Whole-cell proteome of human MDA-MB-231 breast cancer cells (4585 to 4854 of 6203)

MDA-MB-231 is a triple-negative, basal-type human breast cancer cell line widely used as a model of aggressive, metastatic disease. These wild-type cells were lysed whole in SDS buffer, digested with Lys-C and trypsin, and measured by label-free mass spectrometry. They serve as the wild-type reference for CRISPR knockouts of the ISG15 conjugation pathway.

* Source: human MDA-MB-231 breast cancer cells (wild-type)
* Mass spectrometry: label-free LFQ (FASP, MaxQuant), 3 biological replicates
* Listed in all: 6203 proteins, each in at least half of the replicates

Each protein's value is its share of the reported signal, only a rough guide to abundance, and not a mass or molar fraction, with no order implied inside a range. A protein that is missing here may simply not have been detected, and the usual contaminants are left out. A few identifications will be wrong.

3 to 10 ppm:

* ABCD4
* ABL2
* ADAM8
* ALG6
* AMOTL2
* ANKIB1
* ANKRD40
* AP5Z1
* APBA3
* APOBEC3C
* ARFGEF1
* ARHGAP22
* ARL6IP4
* ARRB2
* ASB6
* ASCC1
* ATE1
* ATF6
* ATG4B
* ATP6V0A4
* ATR
* B4GALT5
* BBS7
* BEND5
* BET1L
* BLOC1S5
* BLTP3A
* BNIP2
* BPNT2
* BRI3BP
* C14orf119
* C19orf12
* C1D
* CCDC97
* CCNL1
* CD2BP2
* CD320
* CD40
* CDC26
* CDC34
* CDC40
* CENPE
* CGNL1
* CHAF1A
* CHPF2
* CHST11
* CINP
* CKS2
* CLCC1
* CLP1
* CNOT7
* CNPY4
* COL12A1
* COL6A3
* COL7A1
* COMMD2
* COQ9
* COX15
* CPTP
* CRELD1
* CRTC2
* CSNK1D
* CSNK1G3
* CST7
* CTU1
* CWF19L2
* CYSTM1
* DCAF16
* DDHD1
* DERL2
* DHTKD1
* DHX37
* DMAC2
* DNAH2
* DNASE2
* DNTTIP1
* DVL1/DVL1P1
* DYRK1A
* ECD
* EHHADH
* EHMT1
* EHMT2
* ELL
* ENDOG
* EVI5
* EZH2
* FADD
* FAM234A
* FAM83G
* FMNL3
* FNTB
* FRMD4A
* FSTL1
* FTO
* GALK2
* GALM
* GATC
* GCA
* GFM2
* GINM1
* GINS4
* GLIPR1
* GLUL
* GOLGA1
* GOLT1B
* GPALPP1
* GPR68
* GTF2A1
* GTF2A2
* GTF2E2
* GTF2H3
* GTF3C2
* GTSE1
* HAUS5
* HDAC3
* HDGFL3
* HEATR5B
* HMGN1
* HMGXB3
* INPP5K
* IQSEC1
* IRAK2
* ISCU
* ITPK1
* ITSN2
* KCMF1
* KCTD5
* KDELR1/KDELR2
* KIF13A
* KIF1C
* KIFC3
* KNSTRN
* L2HGDH
* LMBRD1
* LPCAT4
* LRRC1
* LRRC8E
* LXN
* LYN
* MAFF
* MAN1A2
* MAPK9
* MBD2
* MED17
* MED18
* MED20
* MED27
* MED4
* MEN1
* METTL14
* METTL16
* MGAT4B
* MICALL1
* MINDY3
* MIOS
* MON1B
* MPLKIP
* MRGBP
* MRPL35
* MSMO1
* MSRB2
* MT-ATP8
* MT-CYB
* MTERF3
* MTIF3
* MTMR14
* NAAA
* NCKIPSD
* NCOR1
* NEDD1
* NEMP1
* NEPRO
* NGLY1
* NOL8
* NUDT16
* OSTM1
* PAAF1
* PALS2
* PARL
* PAXBP1
* PCGF2
* PDK3
* PGPEP1
* PIEZO1
* PIH1D1
* PKP2
* PLCD3
* PLPP3
* PNPLA4
* POLE
* POP7
* PTPRA
* PTPRE
* RARS2
* RBM47
* RELCH
* REPIN1
* REXO4
* RHOBTB3
* RMND5A
* RNF113A
* RNF13
* RNGTT
* RPS6KA5
* SACS
* SAV1
* SCML2
* SCRN2
* SEMA4B
* SEMA4C
* SH3D19
* SHTN1
* SLIT2
* SMARCB1
* SMG7
* SNX7
* SOWAHC
* SP1
* SPATA20
* SPTLC2
* STARD3
* STARD7
* STAT2
* STEEP1
* STX3
* SUV39H2
* SYNM
* TAF10
* TANC1
* TANGO6
* TASOR
* TBC1D12
* TBC1D22B
* TCF25
* TEFM
* TERF2
* TEX2
* TFCP2
* TFE3
* TGOLN2
* TIMM8B
* TIPIN
* TMEM167A
* TMEM256
* TNFRSF21
* TRAPPC10
* TRAPPC8
* TRIM21
* TRIM32
* TRUB1
* TSPAN6
* TTC12
* UBAC2
* UBE2G2
* USP3
* VARS2
* VASN
* VEZF1
* VEZT
* VPS13D
* VPS8
* VWA8
* WASF1
* WIPI1
* WWP2
* XPNPEP3
* YIPF2
* ZFYVE21
* ZNF579
* ZSWIM8